# ARF6 (ADP-ribosylation factor 6) in Bos taurus [G3N3N1]

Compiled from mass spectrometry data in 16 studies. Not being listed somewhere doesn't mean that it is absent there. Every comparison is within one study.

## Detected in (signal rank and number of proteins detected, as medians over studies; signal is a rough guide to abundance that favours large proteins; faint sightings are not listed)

8-12 cell embryo — no. 460 of 1600 (1 study)
submandibular gland — no. 700 of 3100 (1 study)
milk somatic cells — no. 540 of 1500 (1 study)
4-6 cell embryo — no. 560 of 1600 (1 study)
peripheral blood lymphocytes — no. 660 of 1900 (1 study)
blastocyst — no. 740 of 2200 (2 studies, 680 to 810)
embryo — no. 720 of 1700 (1 study)
sperm — no. 800 of 2000 (2 studies, 480 to 1100)
rumen epithelium — no. 1000 of 3000 (1 study)
kidney — no. 1400 of 5200 (1 study)
arcuate nucleus — no. 1500 of 4300 (1 study)
testis — no. 2200 of 4400 (1 study)
anterior pituitary — no. 2600 of 3800 (1 study)

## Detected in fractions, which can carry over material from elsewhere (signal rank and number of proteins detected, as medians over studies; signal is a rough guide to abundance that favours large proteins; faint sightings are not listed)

lens cortex, insoluble fraction — no. 260 of 1200 (1 study)
BL20 cells, extracellular vesicles (Bos taurus with Theileria annulata) — no. 230 of 810 (1 study)
vitreous humor, extracellular vesicles — no. 260 of 970 (1 study)

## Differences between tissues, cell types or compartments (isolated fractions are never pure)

outer cortex region 1 vs outer cortex region 2, in insoluble fraction of lens cortex fiber cells from bovine lenses: 2.6x lower (n=4)